# PE 18:2_24:1

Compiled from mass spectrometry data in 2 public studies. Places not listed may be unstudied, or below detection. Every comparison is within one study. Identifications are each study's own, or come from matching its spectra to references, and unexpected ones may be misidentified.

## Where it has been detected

17CM98 cells (Canis lupus familiaris); 1 study
Abram cells (Canis lupus familiaris); 1 study
Angus cells (Canis lupus familiaris); 1 study
Bliley cells (Canis lupus familiaris); 1 study
C2 cells (Canis lupus familiaris); 1 study
CML10C2 cells (Canis lupus familiaris); 1 study
CML6M cells (Canis lupus familiaris); 1 study
CMT12 cells (Canis lupus familiaris); 1 study
CMT27 cells (Canis lupus familiaris); 1 study
CTAC cells (Canis lupus familiaris); 1 study
Cindy-HSA cells (Canis lupus familiaris); 1 study
D17 cells (Canis lupus familiaris); 1 study
DH82 cells (Canis lupus familiaris); 1 study
Den-HSA cells (Canis lupus familiaris); 1 study
Gracie cells (Canis lupus familiaris); 1 study
HMPOS cells (Canis lupus familiaris); 1 study
Jones cells (Canis lupus familiaris); 1 study
McKinley cells (Canis lupus familiaris); 1 study
Moresco cells (Canis lupus familiaris); 1 study
Nike cells (Canis lupus familiaris); 1 study
OS24 cells (Canis lupus familiaris); 1 study
OSA8 cells (Canis lupus familiaris); 1 study
PARKS cells (Canis lupus familiaris); 1 study
SB cells (Canis lupus familiaris); 1 study
STSA-1 cells (Canis lupus familiaris); 1 study
Tyler1 cells (Canis lupus familiaris); 1 study
Tyler2 cells (Canis lupus familiaris); 1 study
Yamane cells (Canis lupus familiaris); 1 study
leaf (Ocimum basilicum); 1 study